Title: OXSM (3-oxoacyl-[acyl-carrier-protein] synthase, mitochondrial) in Homo sapiens (entries 1 to 210 of 420)

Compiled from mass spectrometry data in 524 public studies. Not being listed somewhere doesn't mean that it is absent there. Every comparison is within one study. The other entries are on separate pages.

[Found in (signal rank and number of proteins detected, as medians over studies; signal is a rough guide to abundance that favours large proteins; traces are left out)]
* right atrium	rank 1100 of 5200 (2 studies, 1100 to 1200)
* left atrium	rank 1200 of 5300 (1 study)
* primary hepatocytes	rank 1200 of 5400 (2 studies, 1000 to 1500)
* QH cells	rank 1100 of 3500 (1 study)
* KMS-34 cells	rank 1400 of 4700 (1 study)
* mammary xenograft tumor (Homo sapiens with Mus musculus)	rank 1800 of 8100 (1 study)
* sperm	rank 1400 of 5000 (4 studies, 1400 to 2800)
* heart left ventricle	rank 1600 of 5500 (3 studies, 1300 to 2200)
* bone marrow plasma cells	rank 1500 of 4900 (2 studies, 1100 to 1900)
* right ventricle myocardium	rank 1200 of 2600 (1 study)
* CD8+ T cells	rank 1300 of 2900 (1 study)
* subcutaneous adipose tissue	rank 1500 of 3900 (1 study)
* lymphoma cell lines	rank 2300 of 9100 (1 study)
* SK-BR-3 cells	rank 1800 of 5600 (1 study)
* left ventricle	rank 1700 of 5000 (5 studies, 1000 to 2700)
* prostate tumor orthograft (Homo sapiens with Mus musculus)	rank 1300 of 3000 (1 study)
* proximal tubular epithelial cells	rank 2000 of 6400 (1 study)
* left ventricle myocardium	rank 1300 of 2700 (2 studies, 1100 to 1500)
* myocardium	rank 2000 of 6000 (1 study)
* kidney tubulointerstitium	rank 2200 of 6800 (1 study)
* MM.1S cells	rank 2000 of 5400 (7 studies, 1700 to 2700)
* SW1463 cells	rank 2500 of 8600 (1 study)
* LNCaP cells	rank 2100 of 6000 (7 studies, 1100 to 2400)
* liver	rank 1900 of 4800 (16 studies, middle half 1600 to 2500)
* AML cells	rank 2100 of 6000 (3 studies, 2000 to 3700)
* HBLAK cells	rank 1300 of 2400 (1 study)
* SK-N-BE(2) cells	rank 2400 of 7600 (1 study)
* hepatocyte spheroids	rank 1500 of 3100 (2 studies, 1500 to 1600)
* soleus muscle	rank 1900 of 4700 (2 studies, 1600 to 2200)
* KM12C cells	rank 2300 of 6800 (1 study)
* acute myeloid leukemia cells	rank 1900 of 4300 (1 study)
* MCF7-TR cells	rank 1600 of 3100 (1 study)
* hepatocytes	rank 1700 of 3500 (7 studies, 1400 to 2400)
* glioblastoma primary cells	rank 1600 of 3200 (1 study)
* occipital artery	rank 1900 of 4200 (1 study)
* AMO-1 cells	rank 2100 of 5300 (1 study)
* MNT-1 cells	rank 2200 of 5800 (2 studies, 2000 to 2500)
* UPMM2 cells	rank 1600 of 3000 (1 study)
* OPM-2 cells	rank 2700 of 8100 (1 study)
* skeletal muscle	rank 1900 of 4200 (3 studies, 1800 to 3300)
* interventricular septum	rank 2200 of 5400 (1 study)
* Huh7 cells (Homo sapiens with Severe acute respiratory syndrome coronavirus 2)	rank 2600 of 7600 (1 study)
* RKO cells	rank 2300 of 5600 (6 studies, 1700 to 3300)
* heart	rank 2000 of 4200 (3 studies, 1000 to 2900)
* 1411H cells	rank 1400 of 2100 (1 study)
* LP-1 cells	rank 2800 of 8100 (1 study)
* NALM-6 cells	rank 2800 of 8100 (1 study)
* cultured breast cell line	rank 2600 of 6900 (1 study)
* adipocytes	rank 1900 of 3700 (2 studies, 1100 to 2600)
* memory T cells	rank 2300 of 5500 (1 study)
* NCI-H929 cells	rank 2900 of 8500 (1 study)
* JJN-3 cells	rank 2900 of 8400 (1 study)
* LNCaP AI cells	rank 2600 of 6700 (1 study)
* LS180 cells	rank 3300 of 11000 (1 study)
* prostate cancer organoids	rank 2700 of 7100 (1 study)
* D283 Med cells	rank 3100 of 9600 (1 study)
* HepaRG cells	rank 1500 of 2400 (1 study)
* kidney cortex	rank 2200 of 4600 (2 studies, 1400 to 2900)
* UPMM3 cells	rank 1800 of 3200 (1 study)
* right atrial appendage	rank 2000 of 3900 (1 study)
* HepAD38 cells	rank 2100 of 4400 (1 study)
* myospheres	rank 1600 of 2500 (1 study)
* RC-K8 cells	rank 2800 of 7800 (1 study)
* intestinal epithelial cell monolayers	rank 2400 of 5500 (1 study)
* EA.hy926 cells	rank 2900 of 7900 (2 studies, 2400 to 3400)
* melanoma	rank 2800 of 7400 (2 studies, 1500 to 4000)
* endometrium	rank 2000 of 4000 (1 study)
* pancreatic cancer cells	rank 2700 of 7000 (2 studies, 2400 to 3100)
* NCI-H292 cells	rank 2600 of 6000 (1 study)
* imBMEP-A cells	rank 2000 of 3500 (1 study)
* differentiated neural progenitor cells	rank 2600 of 5900 (1 study)
* T47D cells	rank 2500 of 5600 (5 studies, 1600 to 4000)
* granulosa cells	rank 2400 of 5200 (2 studies, 1900 to 2900)
* head and neck squamous cell carcinoma tumor	rank 3200 of 9200 (1 study)
* mammary epithelial and breast cancer cell lines	rank 2200 of 4300 (1 study)
* jejunal enterocytes	rank 2700 of 6200 (1 study)
* breast tumor	rank 2600 of 5700 (2 studies, 980 to 4200)
* metastatic pancreatic ductal adenocarcinoma tumor	rank 2900 of 7000 (1 study)
* MOLM-13 cells	rank 2800 of 6600 (2 studies, 2300 to 3300)
* BT40 cells	rank 2300 of 4600 (1 study)
* mobilized peripheral blood CD34+ cells	rank 3100 of 8300 (1 study)
* LS174T cells	rank 2700 of 6000 (1 study)
* KM12SM cells	rank 2800 of 6700 (1 study)
* skin organoid epidermis	rank 2900 of 7100 (1 study)
* OE33 cells	rank 2100 of 3700 (1 study)
* peripheral blood leukemia cells	rank 2600 of 5600 (3 studies, 2600 to 2900)
* 22Rv1 cells	rank 2600 of 5600 (6 studies, 1900 to 3400)
* SiHa cells (Homo sapiens with Human papillomavirus type 16)	rank 2200 of 3900 (1 study)
* enteroids	rank 2800 of 6300 (1 study)
* K562 cells	rank 2800 of 6200 (19 studies, middle half 2600 to 3500)
* choroid plexus organoids	rank 2800 of 6300 (1 study)
* Kasumi-1 cells	rank 2300 of 4200 (3 studies, 1600 to 3600)
* cortical organoids	rank 2800 of 6100 (1 study)
* jejunal enteroids	rank 3000 of 6700 (1 study)
* kidney	rank 2300 of 3900 (5 studies, 1300 to 2700)
* white matter	rank 3000 of 6900 (1 study)
* VCaP cells	rank 3100 of 7100 (1 study)
* cardiac organoids	rank 2600 of 5000 (2 studies, 1000 to 4100)
* PC-3 cells	rank 3100 of 6900 (7 studies, 2200 to 4100)
* naive T cells	rank 2700 of 5400 (1 study)
* HCT116 cells	rank 2800 of 5900 (22 studies, middle half 2300 to 3500)
* PEO1 cells	rank 2900 of 6300 (1 study)
* peripheral blood AML blasts	rank 2800 of 5500 (1 study)
* Huh7 cells	rank 3200 of 7500 (8 studies, middle half 2500 to 4100)
* jejunal mucosa	rank 3000 of 6400 (1 study)
* leukemic stem/progenitor cells	rank 3300 of 7800 (1 study)
* SK-MEL-2 cells	rank 3100 of 6600 (1 study)
* MUTZ-3 cells	rank 2400 of 4200 (1 study)
* A549-hACE2 cells	rank 3100 of 6700 (1 study)
* A549 cells (Homo sapiens with Severe acute respiratory syndrome coronavirus 2)	rank 3000 of 6000 (2 studies, 2500 to 3500)
* iPSC-derived dopaminergic neurons	rank 3600 of 8800 (1 study)
* A549-hACE2 cells (Homo sapiens with Severe acute respiratory syndrome coronavirus 2)	rank 3200 of 6700 (1 study)
* A549 cells (Homo sapiens with Human adenovirus C serotype 5)	rank 2900 of 5600 (1 study)
* brainstem	rank 2400 of 4000 (1 study)
* NCI-H660 cells	rank 3800 of 9500 (1 study)
* monocyte-derived macrophages	rank 3100 of 6300 (2 studies, 2300 to 3800)
* T cells	rank 2600 of 4400 (1 study)
* 293T cells	rank 3400 of 7600 (1 study)
* NB1 cells	rank 3600 of 8300 (2 studies, 3400 to 3700)
* urothelial tumoroids	rank 2400 of 3800 (1 study)
* medulloblastoma	rank 3300 of 7200 (1 study)
* MCF10A cells	rank 3300 of 7200 (5 studies, 2500 to 3700)
* cultured cancer cells	rank 3600 of 8300 (1 study)
* 293T cells (Homo sapiens with Severe acute respiratory syndrome coronavirus 2)	rank 3400 of 7600 (1 study)
* N/TERT-1 keratinocytes	rank 3300 of 6900 (1 study)
* kidney tubular epithelial cells	rank 3800 of 9200 (1 study)
* exocrine pancreas parenchyma	rank 3100 of 5900 (1 study)
* GP2d cells	rank 3200 of 6200 (1 study)
* iPSC-derived astrocytes	rank 3300 of 6800 (3 studies, 3000 to 3800)
* monocyte-derived mature dendritic cells (Homo sapiens with Human alphaherpesvirus 1)	rank 2500 of 3900 (1 study)
* intestinal organoid monolayers (Homo sapiens with microbial community)	rank 3200 of 6300 (1 study)
* 2-cell embryo	rank 3200 of 6100 (1 study)
* KYSE-270 cells	rank 3700 of 8300 (1 study)
* MD55A3 cells	rank 3600 of 7700 (1 study)
* HepG2 cells	rank 3500 of 7200 (15 studies, middle half 2500 to 3700)
* Caco-2 cells (Homo sapiens with Severe acute respiratory syndrome coronavirus 2)	rank 3500 of 7400 (1 study)
* MDA-MB-231-LM2 cells	rank 3100 of 5600 (1 study)
* HL-60 cells	rank 3100 of 5700 (1 study)
* lung tumor	rank 3200 of 5800 (2 studies, 2500 to 3900)
* U2OS cells	rank 3500 of 7000 (8 studies, middle half 3300 to 4100)
* H441 cells	rank 3600 of 7700 (2 studies, 3300 to 4000)
* colorectal tumor	rank 3700 of 8000 (2 studies, 3600 to 3800)
* colorectal cancer organoids	rank 3300 of 6300 (2 studies, 3100 to 3500)
* A1847 cells	rank 2800 of 4400 (1 study)
* Ramos cells	rank 3400 of 6600 (3 studies, 2900 to 4800)
* skin tumor	rank 3400 of 6500 (1 study)
* Huh7 cells (Homo sapiens with MERS coronavirus)	rank 3500 of 6900 (1 study)
* cerebral organoids	rank 3300 of 6100 (1 study)
* A549-ACE2 cells (Homo sapiens with Severe acute respiratory syndrome coronavirus 2)	rank 3100 of 5500 (2 studies, 3000 to 3200)
* iPSC-derived cortical neurons	rank 2900 of 4600 (1 study)
* CD34+ hematopoietic stem/progenitor cells	rank 3500 of 7000 (1 study)
* A549-ACE2 cells	rank 3400 of 6300 (1 study)
* retinal pigment epithelium	rank 3600 of 7100 (1 study)
* germinal vesicle oocytes	rank 3300 of 6000 (1 study)
* A549 cells	rank 3600 of 7200 (17 studies, middle half 3000 to 4100)
* blastocyst	rank 3200 of 5800 (1 study)
* A549 cells (Homo sapiens with Influenza A virus)	rank 4000 of 8800 (2 studies, 3400 to 4500)
* AML blasts	rank 3200 of 5800 (2 studies, 3000 to 3400)
* MV4-11 cells	rank 3700 of 7400 (3 studies, 2500 to 4400)
* prostate cancer cells	rank 3900 of 8400 (2 studies, 3700 to 4200)
* craniopharyngioma	rank 3100 of 5300 (1 study)
* A375 cells	rank 3400 of 6100 (7 studies, 3100 to 4500)
* prefrontal cortex	rank 4000 of 8500 (1 study)
* organotypic epidermis	rank 3600 of 6700 (1 study)
* HEK293T cells	rank 3700 of 7200 (15 studies, middle half 2800 to 4000)
* temporal artery	rank 2800 of 4200 (1 study)
* SW480 cells	rank 4000 of 8200 (4 studies, 1800 to 5200)
* OV231 cells	rank 3700 of 7200 (1 study)
* T2 cells	rank 3000 of 4700 (1 study)
* colon mucosa	rank 3100 of 4900 (1 study)
* SW620 cells	rank 3600 of 6700 (4 studies, 2400 to 4500)
* peripheral blood mononuclear cells	rank 3500 of 6100 (4 studies, 1800 to 4500)
* SK-MEL-28 cells	rank 4600 of 11000 (1 study)
* BT-474 cells	rank 3400 of 5800 (4 studies, 2000 to 3600)
* RH36 cells	rank 2900 of 4300 (1 study)
* OECM-1 cells	rank 3600 of 6700 (1 study)
* MCF-7 cells	rank 3700 of 7000 (14 studies, middle half 2600 to 3900)
* cultured adipocytes	rank 3500 of 6000 (1 study)
* SaOS-2 cells	rank 3700 of 7000 (1 study)
* MCF7 and T47D cells	rank 3900 of 7400 (1 study)
* CD4+ T cells	rank 4000 of 7700 (2 studies, 3200 to 4800)
* H1299 cells	rank 3900 of 7500 (2 studies, 2900 to 4900)
* OVCAR-3 cells	rank 4200 of 8700 (2 studies, 3500 to 5000)
* Huh7 xenograft tumor (Homo sapiens with Mus musculus)	rank 3000 of 4400 (1 study)
* Caco-2 cells	rank 3300 of 5200 (5 studies, 1700 to 3500)
* Calu-3 cells	rank 3900 of 7400 (2 studies, 2800 to 5100)
* lung adenocarcinoma cells	rank 3800 of 7100 (2 studies, 2200 to 5500)
* bronchial epithelial cells	rank 3100 of 4600 (2 studies, 2400 to 3800)
* A549-ACE2 cells (Homo sapiens with Severe acute respiratory syndrome-related coronavirus)	rank 3200 of 4800 (1 study)
* iPSC-derived endothelial cells	rank 3800 of 6700 (1 study)
* T-ALL cells	rank 4000 of 7500 (1 study)
* pericytes	rank 3700 of 6500 (1 study)
* BE(2)-C cells	rank 4000 of 7400 (1 study)
* A2780 cells	rank 4000 of 7300 (1 study)
* HEL cells	rank 3400 of 5500 (1 study)
* CD4+CCR6+ T cells	rank 3300 of 5000 (1 study)
* iPSC-derived cardiomyocytes	rank 3600 of 6000 (3 studies, 2000 to 6200)
* liver metastasis	rank 3900 of 7000 (1 study)
* cancer cell lines	rank 4000 of 7300 (1 study)
* colon cancer cells	rank 3700 of 6100 (1 study)
* MDA-MB-468 cells	rank 4300 of 8200 (2 studies, 3200 to 5300)
* bile duct	rank 3200 of 4600 (1 study)
* LS1034 cells	rank 4200 of 7900 (1 study)
* LGG275 astrocytoma cells	rank 3400 of 5300 (1 study)
* Jurkat cells	rank 4100 of 7500 (8 studies, middle half 3300 to 4600)
* HEK293 cells	rank 4100 of 7400 (12 studies, middle half 3200 to 4500)
* SUM159PT cells	rank 3500 of 5600 (3 studies, 3300 to 3600)
* EGI-1 cells	rank 3600 of 5800 (1 study)
* bladder cancer cell lines	rank 3300 of 4900 (1 study)
* liver spheroids	rank 3700 of 5900 (1 study)